## Proteins co-purifying with HA-tagged G52D mutant NUDCD3 from human MOLT4 T-cell leukemia cells

Human MOLT4 T-lymphoblastic leukemia cells were transduced with HA-tagged NUDCD3 carrying G52D, a disease-associated substitution, or with an empty vector, and anti-HA immunoprecipitates were compared. NUDCD3 is a NudC-family protein with a co-chaperone-like CS domain that supports Kelch-repeat proteins. Homozygosity for this missense variant reduces NUDCD3 protein levels and impairs V(D)J recombination in lymphocytes.

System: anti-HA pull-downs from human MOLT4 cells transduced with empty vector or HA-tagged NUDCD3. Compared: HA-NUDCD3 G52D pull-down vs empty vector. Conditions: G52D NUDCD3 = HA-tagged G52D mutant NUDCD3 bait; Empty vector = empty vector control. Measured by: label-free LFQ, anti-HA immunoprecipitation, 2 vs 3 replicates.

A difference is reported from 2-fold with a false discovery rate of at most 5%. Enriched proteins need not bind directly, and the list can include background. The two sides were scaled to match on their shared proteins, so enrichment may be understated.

Of 716 proteins tested, 4 were enriched.

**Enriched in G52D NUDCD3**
Gene	Name	Fold change	q
NUDCD3	NudC domain-containing protein 3	1500-fold	0.001
WBP4	WW domain-binding protein 4	2.3-fold	0.006
ATP5IF1	ATPase inhibitor, mitochondrial	2.2-fold	0.05
MID1IP1	Mid1-interacting protein 1	2-fold	0.01

Apart from the bait, a handful of proteins pass the enrichment test, each modestly (about two- to three-fold), including WBP4, ATP5IF1 and MID1IP1. Cullin-3 and the Kelch-like proteins are not among the significantly enriched partners of the mutant bait.